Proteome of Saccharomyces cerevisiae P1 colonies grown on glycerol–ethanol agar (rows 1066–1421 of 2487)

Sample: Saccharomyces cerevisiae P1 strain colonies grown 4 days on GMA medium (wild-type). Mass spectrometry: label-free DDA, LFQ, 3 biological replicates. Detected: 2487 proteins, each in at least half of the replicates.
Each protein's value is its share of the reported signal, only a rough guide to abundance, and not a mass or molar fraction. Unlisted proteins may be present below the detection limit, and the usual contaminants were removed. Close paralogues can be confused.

| rank | gene | protein | amount (ppm) | seen in |
| --- | --- | --- | --- | --- |
| 1066 | PNP1 | Purine nucleoside phosphorylase | 60 | 3/3 |
| 1067 | GSY1 | Glycogen [starch] synthase isoform 1 | 60 | 3/3 |
| 1068 | PTC3 | Protein phosphatase 2C homolog 3 | 60 | 3/3 |
| 1069 | ADR1 | Regulatory protein ADR1 | 59 | 3/3 |
| 1070 | HBS1 | Elongation factor 1 alpha-like protein | 59 | 3/3 |
| 1071 | COA4 | Cytochrome oxidase assembly factor 4 | 59 | 3/3 |
| 1072 | GGA2 | ADP-ribosylation factor-binding protein GGA2 | 59 | 3/3 |
| 1073 | SVF1 | Ceramide-binding protein SVF1 | 59 | 3/3 |
| 1074 | YPI1 | Type 1 phosphatases regulator YPI1 | 59 | 3/3 |
| 1075 | AAP1 | Alanine/arginine aminopeptidase | 59 | 3/3 |
| 1076 | GIM3 | Prefoldin subunit 4 | 59 | 3/3 |
| 1077 | PAC10 | Prefoldin subunit 3 | 59 | 3/3 |
| 1078 | ARO10 | Transaminated amino acid decarboxylase | 59 | 3/3 |
| 1079 | LSO2 | Protein LSO2 | 58 | 3/3 |
| 1080 | ECM14 | Inactive metallocarboxypeptidase ECM14 | 58 | 3/3 |
| 1081 | MAP2 | Methionine aminopeptidase 2 | 58 | 3/3 |
| 1082 | SEC63 | Protein translocation protein SEC63 | 58 | 3/3 |
| 1083 | DCP2 | m7GpppN-mRNA hydrolase | 58 | 3/3 |
| 1084 | IGO2 | mRNA stability protein IGO2 | 57 | 3/3 |
| 1085 | SOL3 | 6-phosphogluconolactonase 3 | 57 | 3/3 |
| 1086 | RRP5 | rRNA biogenesis protein RRP5 | 57 | 3/3 |
| 1087 | AIM24 | Altered inheritance of mitochondria protein 24, mitochondrial | 57 | 3/3 |
| 1088 | AIM6 | Altered inheritance of mitochondria protein 6 | 57 | 3/3 |
| 1089 | MHO1 | MEMO1 family protein MHO1 | 57 | 3/3 |
| 1090 | RPN12 | 26S proteasome regulatory subunit RPN12 | 57 | 3/3 |
| 1091 | CYC3 | Holocytochrome-c synthase | 57 | 3/3 |
| 1092 | TRP3 | Multifunctional tryptophan biosynthesis protein | 57 | 3/3 |
| 1093 | FIS1 | Mitochondrial fission 1 protein | 57 | 3/3 |
| 1094 | HEK2 | Heterogeneous nuclear rnp K-like protein 2 | 56 | 3/3 |
| 1095 | RPB8 | DNA-directed RNA polymerases I, II, and III subunit RPABC3 | 56 | 3/3 |
| 1096 | ERG5 | C-22 sterol desaturase ERG5 | 56 | 3/3 |
| 1097 | CTA1 | Peroxisomal catalase A | 56 | 3/3 |
| 1098 | CDC21 | Thymidylate synthase | 56 | 3/3 |
| 1099 | SMC3 | Structural maintenance of chromosomes protein 3 | 55 | 3/3 |
| 1100 | VTI1 | t-SNARE VTI1 | 55 | 3/3 |
| 1101 | HEF3 | Elongation factor 3B | 55 | 3/3 |
| 1102 | SDH7 | Succinate dehydrogenase assembly factor 3, mitochondrial | 55 | 3/3 |
| 1103 | MLC2 | Myosin light chain 2 | 55 | 3/3 |
| 1104 | SGM1 | Protein SGM1 | 55 | 3/3 |
| 1105 | VPS5 | Vacuolar protein sorting-associated protein 5 | 54 | 3/3 |
| 1106 | YKL033W-A | Probable pseudouridine-5'-phosphatase YKL033W-A | 54 | 3/3 |
| 1107 | DAP1 | Damage response protein 1 | 54 | 3/3 |
| 1108 | MXR1 | Peptide methionine sulfoxide reductase | 54 | 3/3 |
| 1109 | YNR021W | UPF0674 endoplasmic reticulum membrane protein YNR021W | 54 | 3/3 |
| 1110 | ABF1 | ARS-binding factor 1 | 53 | 3/3 |
| 1111 | HOM3 | Aspartokinase | 53 | 3/3 |
| 1112 | RPL24A | Large ribosomal subunit protein eL24A | 53 | 3/3 |
| 1113 | YPR172W | Pyridoxamine 5'-phosphate oxidase homolog | 53 | 3/3 |
| 1114 | FMP32 | Protein FMP32, mitochondrial | 53 | 3/3 |
| 1115 | FMP46 | Putative redox protein FMP46, mitochondrial | 53 | 3/3 |
| 1116 | RAD6 | Ubiquitin-conjugating enzyme E2 2 | 53 | 3/3 |
| 1117 | ERP1 | Protein ERP1 | 52 | 3/3 |
| 1118 | FAA4 | Long-chain-fatty-acid--CoA ligase 4 | 52 | 3/3 |
| 1119 | PSP1 | Protein PSP1 | 52 | 3/3 |
| 1120 | PAL1 | Protein PAL1 | 52 | 3/3 |
| 1121 | COA6 | Cytochrome c oxidase assembly factor 6 | 52 | 3/3 |
| 1122 | RPC11 | DNA-directed RNA polymerase III subunit RPC10 | 52 | 3/3 |
| 1123 | GDA1 | Guanosine-diphosphatase | 52 | 3/3 |
| 1124 | VPS21 | Vacuolar protein sorting-associated protein 21 | 51 | 3/3 |
| 1125 | BNI5 | Bud neck protein 5 | 51 | 3/3 |
| 1126 | GPD2 | Glycerol-3-phosphate dehydrogenase [NAD(+)] 2, mitochondrial | 51 | 3/3 |
| 1127 | SEC65 | Signal recognition particle subunit SEC65 | 51 | 3/3 |
| 1128 | ECM29 | Proteasome component ECM29 | 51 | 3/3 |
| 1129 | ENT2 | Epsin-2 | 51 | 3/3 |
| 1130 | YJR154W | Uncharacterized protein YJR154W | 51 | 3/3 |
| 1131 | SPT5 | Transcription elongation factor SPT5 | 50 | 3/3 |
| 1132 | MRP4 | Small ribosomal subunit protein uS2m | 50 | 3/3 |
| 1133 | SHE10 | Outer spore wall assembly protein SHE10 | 50 | 3/3 |
| 1134 | SAP155 | SIT4-associating protein SAP155 | 50 | 3/3 |
| 1135 | COX17 | Cytochrome c oxidase copper chaperone | 50 | 2/3 |
| 1136 | BLI1 | Biogenesis of lysosome-related organelles complex 1 subunit BLI1 | 50 | 3/3 |
| 1137 | PMC1 | Calcium-transporting ATPase 2 | 50 | 3/3 |
| 1138 | NHP2 | H/ACA ribonucleoprotein complex subunit NHP2 | 50 | 3/3 |
| 1139 | AMD1 | AMP deaminase | 50 | 3/3 |
| 1140 | EHD3 | Small ribosomal subunit protein mS47 | 50 | 3/3 |
| 1141 | MTD1 | Methylenetetrahydrofolate dehydrogenase [NAD(+)] | 50 | 3/3 |
| 1142 | SDS24 | Protein SDS24 | 50 | 3/3 |
| 1143 | ALY2 | Arrestin-related trafficking adapter 3 | 49 | 3/3 |
| 1144 | XKS1 | Xylulose kinase | 49 | 3/3 |
| 1145 | BUR6 | Negative cofactor 2 complex subunit alpha | 49 | 3/3 |
| 1146 | ERV1 | Mitochondrial FAD-linked sulfhydryl oxidase ERV1 | 49 | 3/3 |
| 1147 | RTT103 | Regulator of Ty1 transposition protein 103 | 49 | 3/3 |
| 1148 | NOT5 | General negative regulator of transcription subunit 5 | 49 | 3/3 |
| 1149 | KRI1 | Protein KRI1 | 49 | 3/3 |
| 1150 | LYS1 | Saccharopine dehydrogenase [NAD(+), L-lysine-forming] | 49 | 3/3 |
| 1151 | YIL002W-A | Uncharacterized protein YIL002W-A | 49 | 3/3 |
| 1152 | YGR054W | Eukaryotic translation initiation factor 2A | 49 | 3/3 |
| 1153 | GSH2 | Glutathione synthetase GSH2 | 49 | 3/3 |
| 1154 | CRH1 | Congo red hypersensitive protein 1 | 49 | 3/3 |
| 1155 | LSM3 | LSM complex subunit LSM3 | 49 | 3/3 |
| 1156 | ARG7 | Arginine biosynthesis bifunctional protein ArgJ, mitochondrial | 49 | 3/3 |
| 1157 | VCX1 | Vacuolar calcium ion transporter | 49 | 3/3 |
| 1158 | FRA1 | Putative Xaa-Pro aminopeptidase FRA1 | 49 | 3/3 |
| 1159 | SRP68 | Signal recognition particle subunit SRP68 | 49 | 3/3 |
| 1160 | RGI2 | Respiratory growth induced protein 2 | 48 | 3/3 |
| 1161 | STB3 | Protein STB3 | 48 | 3/3 |
| 1162 | TES1 | Peroxisomal acyl-coenzyme A thioester hydrolase 1 | 48 | 3/3 |
| 1163 | GLG1 | Glycogenin-1 | 48 | 3/3 |
| 1164 | PSP2 | Protein PSP2 | 48 | 3/3 |
| 1165 | NUP60 | Nucleoporin NUP60 | 48 | 3/3 |
| 1166 | REX2 | Oligoribonuclease, mitochondrial | 48 | 3/3 |
| 1167 | PGA2 | Processing of GAS1 and ALP protein 2 | 48 | 3/3 |
| 1168 | ARF2 | ADP-ribosylation factor 2 | 48 | 3/3 |
| 1169 | POB3 | FACT complex subunit POB3 | 48 | 3/3 |
| 1170 | PFD1 | Prefoldin subunit 1 | 47 | 3/3 |
| 1171 | PUF3 | mRNA-binding protein PUF3 | 47 | 3/3 |
| 1172 | CCR4 | CCR4-Not complex 3'-5'-exoribonuclease subunit Ccr4 | 47 | 3/3 |
| 1173 | DDI1 | DNA damage-inducible protein 1 | 47 | 3/3 |
| 1174 | APA2 | Diadenosine 5',5'''-P1,P4-tetraphosphate phosphorylase 2 | 47 | 3/3 |
| 1175 | YUH1 | Ubiquitin carboxyl-terminal hydrolase YUH1 | 47 | 3/3 |
| 1176 | RPC40 | DNA-directed RNA polymerases I and III subunit RPAC1 | 46 | 3/3 |
| 1177 | CKI1 | Choline kinase | 46 | 3/3 |
| 1178 | ATG42 | Vacuolar serine-type carboxypeptidase ATG42 | 46 | 3/3 |
| 1179 | SUS1 | SAGA complex subunit SUS1 | 46 | 3/3 |
| 1180 | AZF1 | Transcription factor AZF1 | 46 | 3/3 |
| 1181 | HIS2 | Histidinol-phosphatase | 46 | 3/3 |
| 1182 | FIP1 | Pre-mRNA polyadenylation factor FIP1 | 46 | 3/3 |
| 1183 | BOL3 | BolA-like protein 3 | 46 | 3/3 |
| 1184 | POX1 | Acyl-coenzyme A oxidase | 46 | 3/3 |
| 1185 | SPS100 | Sporulation-specific wall maturation protein | 45 | 3/3 |
| 1186 | TMA20 | Translation machinery-associated protein 20 | 45 | 3/3 |
| 1187 | NAB3 | Nuclear polyadenylated RNA-binding protein 3 | 45 | 3/3 |
| 1188 | RFS1 | Protein RFS1 | 45 | 3/3 |
| 1189 | UBP12 | Ubiquitin carboxyl-terminal hydrolase 12 | 45 | 3/3 |
| 1190 | GRX4 | Monothiol glutaredoxin-4 | 45 | 3/3 |
| 1191 | VPS27 | Vacuolar protein sorting-associated protein 27 | 45 | 3/3 |
| 1192 | MSS51 | Protein MSS51, mitochondrial | 45 | 3/3 |
| 1193 | URA7 | CTP synthase 1 | 45 | 3/3 |
| 1194 | PRY2 | Protein PRY2 | 45 | 3/3 |
| 1195 | HSF1 | Heat shock transcription factor | 45 | 3/3 |
| 1196 | UFD4 | Ubiquitin fusion degradation protein 4 | 45 | 3/3 |
| 1197 | CDS1 | Phosphatidate cytidylyltransferase | 45 | 3/3 |
| 1198 | GIM5 | Prefoldin subunit 5 | 45 | 3/3 |
| 1199 | IES5 | Ino eighty subunit 5 | 45 | 3/3 |
| 1200 | SPE2 | S-adenosylmethionine decarboxylase proenzyme | 45 | 3/3 |
| 1201 | SNF4 | 5'-AMP-activated protein kinase subunit gamma | 44 | 3/3 |
| 1202 | CGI121 | EKC/KEOPS complex subunit CGI121 | 44 | 3/3 |
| 1203 | LSB1 | LAS seventeen-binding protein 1 | 44 | 3/3 |
| 1204 | GPI17 | GPI transamidase component GPI17 | 44 | 3/3 |
| 1205 | ARX1 | Probable metalloprotease ARX1 | 44 | 3/3 |
| 1206 | MSB2 | Signaling mucin MSB2 | 44 | 3/3 |
| 1207 | YDR461C-A | Uncharacterized protein YDR461C-A | 44 | 3/3 |
| 1208 | MSS116 | ATP-dependent RNA helicase MSS116, mitochondrial | 44 | 3/3 |
| 1209 | RSM28 | Small ribosomal subunit protein mS46 | 44 | 3/3 |
| 1210 | CYM1 | Presequence protease, mitochondrial | 44 | 3/3 |
| 1211 | DOS2 | Protein DOS2 | 44 | 3/3 |
| 1212 | SUB1 | RNA polymerase II transcriptional coactivator SUB1 | 43 | 3/3 |
| 1213 | STE23 | A-factor-processing enzyme | 43 | 3/3 |
| 1214 | OPI10 | Protein OPI10 | 43 | 3/3 |
| 1215 | PEX14 | Peroxisomal membrane protein PEX14 | 43 | 3/3 |
| 1216 | TIF4632 | Eukaryotic initiation factor 4F subunit p130 | 43 | 3/3 |
| 1217 | UBP3 | Ubiquitin carboxyl-terminal hydrolase 3 | 43 | 3/3 |
| 1218 | HEM12 | Uroporphyrinogen decarboxylase | 43 | 3/3 |
| 1219 | MRPL4 | Large ribosomal subunit protein uL29m | 43 | 3/3 |
| 1220 | PCC1 | EKC/KEOPS complex subunit PCC1 | 42 | 3/3 |
| 1221 | DPB4 | DNA polymerase epsilon subunit D | 42 | 3/3 |
| 1222 | MYO2 | Myosin-2 | 42 | 3/3 |
| 1223 | DIP2 | U3 small nucleolar RNA-associated protein 12 | 42 | 2/3 |
| 1224 | HRK1 | Serine/threonine-protein kinase HRK1 | 42 | 3/3 |
| 1225 | VHS3 | Phosphopantothenoylcysteine decarboxylase subunit VHS3 | 42 | 3/3 |
| 1226 | RPB3 | DNA-directed RNA polymerase II subunit RPB3 | 42 | 3/3 |
| 1227 | GCV1 | Aminomethyltransferase, mitochondrial | 42 | 3/3 |
| 1228 | OSM1 | Fumarate reductase 2 | 42 | 3/3 |
| 1229 | DST1 | Transcription elongation factor S-II | 42 | 3/3 |
| 1230 | YIP3 | Prenylated Rab acceptor 1 | 42 | 3/3 |
| 1231 | YNL194C | Uncharacterized plasma membrane protein YNL194C | 42 | 3/3 |
| 1232 | MCM6 | DNA replication licensing factor MCM6 | 42 | 3/3 |
| 1233 | MAS2 | Mitochondrial-processing peptidase subunit alpha | 42 | 3/3 |
| 1234 | NBA1 | Protein NBA1 | 42 | 3/3 |
| 1235 | RUP1 | UBA domain-containing protein RUP1 | 42 | 3/3 |
| 1236 | CBP4 | Assembly factor CBP4 | 42 | 3/3 |
| 1237 | CCS1 | Superoxide dismutase 1 copper chaperone | 42 | 3/3 |
| 1238 | YIM1 | Protein YIM1 | 42 | 3/3 |
| 1239 | STE20 | Serine/threonine-protein kinase STE20 | 42 | 3/3 |
| 1240 | ERG26 | Sterol-4-alpha-carboxylate 3-dehydrogenase ERG26, decarboxylating | 42 | 3/3 |
| 1241 | CMK2 | Calcium/calmodulin-dependent protein kinase II | 41 | 3/3 |
| 1242 | TPA1 | Prolyl 3,4-dihydroxylase TPA1 | 41 | 3/3 |
| 1243 | GPA2 | Guanine nucleotide-binding protein alpha-2 subunit | 41 | 3/3 |
| 1244 | LCB1 | Serine palmitoyltransferase 1 | 41 | 3/3 |
| 1245 | HIS5 | Histidinol-phosphate aminotransferase | 41 | 3/3 |
| 1246 | MSC6 | Meiotic sister-chromatid recombination protein 6, mitochondrial | 41 | 3/3 |
| 1247 | FPR4 | FK506-binding protein 4 | 41 | 3/3 |
| 1248 | MRT4 | Ribosome assembly factor MRT4 | 41 | 3/3 |
| 1249 | CDC11 | Cell division control protein 11 | 41 | 3/3 |
| 1250 | CSF1 | Protein CSF1 | 41 | 3/3 |
| 1251 | SIT4 | Serine/threonine-protein phosphatase PP1-1 | 41 | 3/3 |
| 1252 | NBP2 | NAP1-binding protein 2 | 41 | 3/3 |
| 1253 | VPS24 | Vacuolar protein-sorting-associated protein 24 | 41 | 3/3 |
| 1254 | TOA1 | Transcription initiation factor IIA large subunit | 40 | 3/3 |
| 1255 | LCB2 | Serine palmitoyltransferase 2 | 40 | 3/3 |
| 1256 | MAM3 | Protein MAM3 | 40 | 3/3 |
| 1257 | CUE4 | CUE domain-containing protein CUE4 | 40 | 3/3 |
| 1258 | BFR2 | Protein BFR2 | 40 | 3/3 |
| 1259 | RTT102 | Regulator of Ty1 transposition protein 102 | 40 | 3/3 |
| 1260 | MIC27 | MICOS complex subunit MIC27 | 40 | 3/3 |
| 1261 | CDC42 | Cell division control protein 42 | 40 | 3/3 |
| 1262 | BPL1 | Biotin--protein ligase | 40 | 3/3 |
| 1263 | BNA6 | Nicotinate-nucleotide pyrophosphorylase [carboxylating] | 40 | 3/3 |
| 1264 | PRE2 | Proteasome subunit beta type-5 | 40 | 3/3 |
| 1265 | BRE5 | UBP3-associated protein BRE5 | 39 | 3/3 |
| 1266 | SDS23 | Protein SDS23 | 39 | 3/3 |
| 1267 | SIP2 | SNF1 protein kinase subunit beta-2 | 39 | 3/3 |
| 1268 | YOL057W | Probable dipeptidyl peptidase 3 | 39 | 3/3 |
| 1269 | AIM29 | Altered inheritance rate of mitochondria protein 29 | 39 | 3/3 |
| 1270 | FKS1 | 1,3-beta-glucan synthase component FKS1 | 39 | 3/3 |
| 1271 | CST6 | ATF/CREB activator 2 | 39 | 3/3 |
| 1272 | MAS1 | Mitochondrial-processing peptidase subunit beta | 39 | 3/3 |
| 1273 | SOM1 | Protein SOM1, mitochondrial | 39 | 3/3 |
| 1274 | RPL26A | Large ribosomal subunit protein uL24A | 39 | 2/3 |
| 1275 | GCN20 | Protein GCN20 | 39 | 3/3 |
| 1276 | UBP15 | Ubiquitin carboxyl-terminal hydrolase 15 | 39 | 3/3 |
| 1277 | CET1 | mRNA-capping enzyme subunit beta | 39 | 3/3 |
| 1278 | SRM1 | Guanine nucleotide exchange factor SRM1 | 38 | 3/3 |
| 1279 | SUC2 | Invertase 2 | 38 | 3/3 |
| 1280 | SWI3 | SWI/SNF complex subunit SWI3 | 38 | 3/3 |
| 1281 | ENT5 | Epsin-5 | 38 | 3/3 |
| 1282 | MSC3 | Meiotic sister-chromatid recombination protein 3 | 38 | 3/3 |
| 1283 | DBP3 | ATP-dependent RNA helicase DBP3 | 38 | 3/3 |
| 1284 | PAR32 | Protein PAR32 | 38 | 3/3 |
| 1285 | KEX1 | Pheromone-processing carboxypeptidase KEX1 | 38 | 3/3 |
| 1286 | VTC2 | Vacuolar transporter chaperone complex subunit 2 | 38 | 3/3 |
| 1287 | ALD5 | Aldehyde dehydrogenase 5, mitochondrial | 38 | 3/3 |
| 1288 | RFA2 | Replication factor A protein 2 | 38 | 3/3 |
| 1289 | PIC2 | Mitochondrial phosphate carrier protein 2 | 38 | 3/3 |
| 1290 | ERG2 | C-8 sterol isomerase ERG2 | 38 | 3/3 |
| 1291 | DDP1 | Diphosphoinositol polyphosphate phosphohydrolase DDP1 | 38 | 3/3 |
| 1292 | CTF4 | DNA polymerase alpha-binding protein | 38 | 3/3 |
| 1293 | UBP1 | Ubiquitin carboxyl-terminal hydrolase 1 | 38 | 3/3 |
| 1294 | YCF1 | Metal resistance protein YCF1 | 38 | 3/3 |
| 1295 | FMP10 | Uncharacterized mitochondrial membrane protein FMP10 | 38 | 3/3 |
| 1296 | BZZ1 | Protein BZZ1 | 38 | 3/3 |
| 1297 | COY1 | Protein CASP | 37 | 3/3 |
| 1298 | ASF1 | Histone chaperone ASF1 | 37 | 3/3 |
| 1299 | SEC61 | Protein transport protein SEC61 | 37 | 3/3 |
| 1300 | YKL100C | Probable intramembrane protease YKL100C | 37 | 3/3 |
| 1301 | CWH41 | Mannosyl-oligosaccharide glucosidase | 37 | 3/3 |
| 1302 | EMC1 | ER membrane protein complex subunit 1 | 37 | 3/3 |
| 1303 | PDR16 | Phosphatidylinositol transfer protein PDR16 | 37 | 3/3 |
| 1304 | ELO3 | Fatty acid elongase 3 | 37 | 3/3 |
| 1305 | EMG1 | Ribosomal RNA small subunit methyltransferase NEP1 | 37 | 3/3 |
| 1306 | BCH1 | Protein BCH1 | 37 | 3/3 |
| 1307 | RPB5 | DNA-directed RNA polymerases I, II, and III subunit RPABC1 | 37 | 3/3 |
| 1308 | COX23 | Cytochrome c oxidase-assembly factor COX23, mitochondrial | 37 | 3/3 |
| 1309 | KTR1 | Alpha-1,2 mannosyltransferase KTR1 | 36 | 3/3 |
| 1310 | OSH6 | Oxysterol-binding protein homolog 6 | 36 | 3/3 |
| 1311 | RFA1 | Replication factor A protein 1 | 36 | 3/3 |
| 1312 | HBN1 | Putative nitroreductase HBN1 | 36 | 3/3 |
| 1313 | YOR304C-A | Uncharacterized protein YOR304C-A | 36 | 3/3 |
| 1314 | RPC10 | DNA-directed RNA polymerases I, II, and III subunit RPABC4 | 36 | 3/3 |
| 1315 | MRP21 | Small ribosomal subunit protein bS21m | 36 | 3/3 |
| 1316 | SER33 | D-3-phosphoglycerate dehydrogenase 2 | 36 | 3/3 |
| 1317 | CMP2 | Serine/threonine-protein phosphatase 2B catalytic subunit A2 | 36 | 3/3 |
| 1318 | MRI1 | Methylthioribose-1-phosphate isomerase | 36 | 3/3 |
| 1319 | VPS4 | Vacuolar protein sorting-associated protein 4 | 36 | 3/3 |
| 1320 | DJP1 | DnaJ-like protein 1 | 36 | 3/3 |
| 1321 | CIA1 | Cytosolic iron-sulfur protein assembly protein 1 | 36 | 3/3 |
| 1322 | IMD4 | Inosine-5'-monophosphate dehydrogenase 4 | 36 | 3/3 |
| 1323 | POM152 | Nucleoporin POM152 | 36 | 3/3 |
| 1324 | MDV1 | Mitochondrial division protein 1 | 36 | 3/3 |
| 1325 | ASP1 | L-asparaginase 1 | 36 | 3/3 |
| 1326 | ESC1 | Silent chromatin protein ESC1 | 36 | 3/3 |
| 1327 | MNN2 | Alpha-1,2-mannosyltransferase MNN2 | 36 | 3/3 |
| 1328 | FMP41 | Oxaloacetate tautomerase FMP41, mitochondrial | 36 | 3/3 |
| 1329 | PMT6 | Dolichyl-phosphate-mannose--protein mannosyltransferase 6 | 35 | 3/3 |
| 1330 | MRP1 | Small ribosomal subunit protein mS43 | 35 | 3/3 |
| 1331 | COX15 | Heme A synthase COX15 | 35 | 3/3 |
| 1332 | GCD6 | Translation initiation factor eIF2B subunit epsilon | 35 | 3/3 |
| 1333 | RRB1 | Ribosome assembly protein RRB1 | 35 | 3/3 |
| 1334 | SLM1 | Phosphatidylinositol 4,5-bisphosphate-binding protein SLM1 | 35 | 3/3 |
| 1335 | RTG3 | Retrograde regulation protein 3 | 35 | 3/3 |
| 1336 | SWA2 | Auxilin-like clathrin uncoating factor SWA2 | 35 | 3/3 |
| 1337 | HHO1 | Histone H1 | 35 | 3/3 |
| 1338 | YKL065W-A | Uncharacterized protein YKL065W-A | 34 | 3/3 |
| 1339 | RET2 | Coatomer subunit delta | 34 | 3/3 |
| 1340 | VIP1 | Inositol hexakisphosphate and diphosphoinositol-pentakisphosphate kinase | 34 | 3/3 |
| 1341 | SIC1 | Protein SIC1 | 34 | 3/3 |
| 1342 | YRA2 | RNA annealing protein YRA2 | 34 | 3/3 |
| 1343 | SNX4 | Sorting nexin-4 | 34 | 3/3 |
| 1344 | TFA1 | Transcription initiation factor IIE subunit alpha | 34 | 3/3 |
| 1345 | ATP23 | Mitochondrial inner membrane protease ATP23 | 34 | 3/3 |
| 1346 | SPC19 | DASH complex subunit SPC19 | 34 | 3/3 |
| 1347 | DOG2/DOG1 | 2-deoxyglucose-6-phosphate phosphatase 2 | 34 | 3/3 |
| 1348 | PBP4 | Protein PBP4 | 34 | 3/3 |
| 1349 | USO1 | Intracellular protein transport protein USO1 | 34 | 3/3 |
| 1350 | RPS30B/RPS30A | Small ribosomal subunit protein eS30B | 34 | 3/3 |
| 1351 | YLR118C | Acyl-protein thioesterase 1 | 34 | 3/3 |
| 1352 | PCM1 | Phosphoacetylglucosamine mutase | 34 | 3/3 |
| 1353 | GLO3 | ADP-ribosylation factor GTPase-activating protein GLO3 | 34 | 3/3 |
| 1354 | TPO3 | Polyamine transporter 3 | 34 | 3/3 |
| 1355 | IVY1 | Protein IVY1 | 33 | 3/3 |
| 1356 | MRPL36 | Large ribosomal subunit protein bL31m | 33 | 3/3 |
| 1357 | NPL4 | Nuclear protein localization protein 4 | 33 | 3/3 |
| 1358 | NAM7 | ATP-dependent helicase NAM7 | 33 | 3/3 |
| 1359 | HIF1 | HAT1-interacting factor 1 | 33 | 3/3 |
| 1360 | RSM7 | Small ribosomal subunit protein uS7m | 33 | 3/3 |
| 1361 | YME2 | Mitochondrial escape protein 2 | 33 | 3/3 |
| 1362 | IFA38 | Very-long-chain 3-oxoacyl-CoA reductase | 33 | 3/3 |
| 1363 | NUP57 | Nucleoporin NUP57 | 33 | 3/3 |
| 1364 | COQ3 | Ubiquinone biosynthesis O-methyltransferase, mitochondrial | 33 | 3/3 |
| 1365 | CSR1 | Phosphatidylinositol transfer protein CSR1 | 33 | 3/3 |
| 1366 | YCK1 | Casein kinase I homolog 1 | 33 | 3/3 |
| 1367 | SXM1 | Importin beta SMX1 | 33 | 3/3 |
| 1368 | NVJ2 | Nucleus-vacuole junction protein 2 | 32 | 3/3 |
| 1369 | TGL1 | Sterol esterase TGL1 | 32 | 3/3 |
| 1370 | PGM1 | Phosphoglucomutase 1 | 32 | 3/3 |
| 1371 | SYH1 | SMY2 homolog 2 | 32 | 3/3 |
| 1372 | YKL091C | CRAL-TRIO domain-containing protein YKL091C | 32 | 3/3 |
| 1373 | HGH1 | Protein HGH1 | 32 | 3/3 |
| 1374 | MRPL19 | Large ribosomal subunit protein uL11m | 32 | 3/3 |
| 1375 | SFH1 | Chromatin structure-remodeling complex subunit SFH1 | 32 | 3/3 |
| 1376 | SPC110 | Spindle pole body component 110 | 32 | 3/3 |
| 1377 | HSE1 | Class E vacuolar protein-sorting machinery protein HSE1 | 32 | 3/3 |
| 1378 | HAT2 | Histone acetyltransferase type B subunit 2 | 32 | 3/3 |
| 1379 | BOS1 | Protein transport protein BOS1 | 32 | 3/3 |
| 1380 | YJU3 | Monoglyceride lipase | 32 | 3/3 |
| 1381 | OPI3 | Phosphatidyl-N-methylethanolamine N-methyltransferase | 32 | 3/3 |
| 1382 | VAN1 | Mannan polymerase I complex VAN1 subunit | 32 | 3/3 |
| 1383 | CHO1 | CDP-diacylglycerol--serine O-phosphatidyltransferase | 32 | 3/3 |
| 1384 | VPS25 | Vacuolar protein-sorting-associated protein 25 | 32 | 3/3 |
| 1385 | ERP2 | Protein ERP2 | 32 | 3/3 |
| 1386 | SPC2 | Signal peptidase complex subunit 2 | 32 | 3/3 |
| 1387 | HAP2 | Transcriptional activator HAP2 | 32 | 3/3 |
| 1388 | SEG1 | Eisosome protein SEG1 | 31 | 3/3 |
| 1389 | NUG1 | Nuclear GTP-binding protein NUG1 | 31 | 3/3 |
| 1390 | MET5 | Sulfite reductase [NADPH] subunit beta | 31 | 3/3 |
| 1391 | UFD1 | Ubiquitin fusion degradation protein 1 | 31 | 3/3 |
| 1392 | MOT2 | General negative regulator of transcription subunit 4 | 31 | 3/3 |
| 1393 | TMA108 | Protein TMA108 | 31 | 3/3 |
| 1394 | CBP3 | Protein CBP3, mitochondrial | 31 | 3/3 |
| 1395 | ERG12 | Mevalonate kinase | 31 | 3/3 |
| 1396 | PET123 | Small ribosomal subunit protein mS26 | 31 | 3/3 |
| 1397 | UBC5 | Ubiquitin-conjugating enzyme E2-16 kDa | 31 | 3/3 |
| 1398 | GGC1 | Mitochondrial GTP/GDP carrier protein 1 | 31 | 3/3 |
| 1399 | YKR070W | Mitochondrial hydrolase YKR070W | 31 | 3/3 |
| 1400 | CDC39 | General negative regulator of transcription subunit 1 | 31 | 3/3 |
| 1401 | BRO1 | Vacuolar-sorting protein BRO1 | 31 | 3/3 |
| 1402 | FSH2 | Family of serine hydrolases 2 | 31 | 3/3 |
| 1403 | MRP13 | Small ribosomal subunit protein mS27 | 31 | 3/3 |
| 1404 | NPL6 | Chromatin structure-remodeling complex subunit RSC7 | 31 | 3/3 |
| 1405 | UTR4 | Enolase-phosphatase E1 | 31 | 3/3 |
| 1406 | SFB3 | SED5-binding protein 3 | 31 | 3/3 |
| 1407 | SFB2 | SED5-binding protein 2 | 31 | 3/3 |
| 1408 | GYP5 | GTPase-activating protein GYP5 | 31 | 3/3 |
| 1409 | GIS1 | Transcriptional activator/repressor GIS1 | 31 | 3/3 |
| 1410 | EPL1 | Enhancer of polycomb-like protein 1 | 30 | 2/3 |
| 1411 | IXR1 | Intrastrand cross-link recognition protein | 30 | 3/3 |
| 1412 | NOT3 | General negative regulator of transcription subunit 3 | 30 | 3/3 |
| 1413 | RUD3 | GRIP domain-containing protein RUD3 | 30 | 3/3 |
| 1414 | PIB2 | Glutamine sensor PIB2 | 30 | 3/3 |
| 1415 | PPZ1 | Serine/threonine-protein phosphatase PP-Z1 | 30 | 3/3 |
| 1416 | ATP6 | ATP synthase subunit a | 30 | 3/3 |
| 1417 | GPG1 | Heterotrimeric G protein gamma subunit GPG1 | 30 | 3/3 |
| 1418 | SMY2 | Protein SMY2 | 30 | 3/3 |
| 1419 | CAB4 | Phosphopantetheine adenylyltransferase | 30 | 3/3 |
| 1420 | PTM1 | Membrane protein PTM1 | 30 | 3/3 |
| 1421 | PRO1 | Glutamate 5-kinase | 30 | 3/3 |